**Alg10b (Dol-P-Glc:Glc(2)Man(9)GlcNAc(2)-PP-Dol alpha-1,2-glucosyltransferase), Rattus norvegicus**

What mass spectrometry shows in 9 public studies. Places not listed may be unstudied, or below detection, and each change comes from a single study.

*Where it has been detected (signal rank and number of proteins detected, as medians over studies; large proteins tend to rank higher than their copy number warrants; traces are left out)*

- INS-1E cells	rank 1800 of 10000 (1 study)
- primitive heart tube	rank 2600 of 7100 (1 study)
- heart primordium	rank 3200 of 7200 (1 study)
- cultured neuronal cells	rank 3700 of 6300 (1 study)
- bone marrow mesenchymal stromal cells	rank 4700 of 7300 (1 study)
- neurointermediate lobe of pituitary	rank 5300 of 7800 (1 study)
- hippocampus	rank 6000 of 8900 (2 studies, 5600 to 6400)

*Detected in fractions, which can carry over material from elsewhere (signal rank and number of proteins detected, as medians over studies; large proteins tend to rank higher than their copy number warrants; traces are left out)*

- INS-1E cells, membranes	rank 760 of 9300 (1 study)
- INS-1E cells, nucleus	rank 2600 of 9300 (1 study)

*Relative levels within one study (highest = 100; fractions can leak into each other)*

- fractions of INS-1E cells: membranes 100, whole 34, nucleus 21

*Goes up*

- Torin1 vs untreated, Tex264 knockout — rat RCS chondrosarcoma cells — 2.3-fold (n=4)

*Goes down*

- 7-day myotubes vs undifferentiated myoblasts — membrane-enriched fraction of rat L6 myoblast cell line differentiated into myotubes — 1.4-fold (n=3)

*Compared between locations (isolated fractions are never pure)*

- membrane fraction vs total lysate — Rattus norvegicus INS-1E cells — 2.3-fold higher (n=3)
- nucleus vs total lysate — Rattus norvegicus INS-1E cells — 1.7-fold lower (n=3)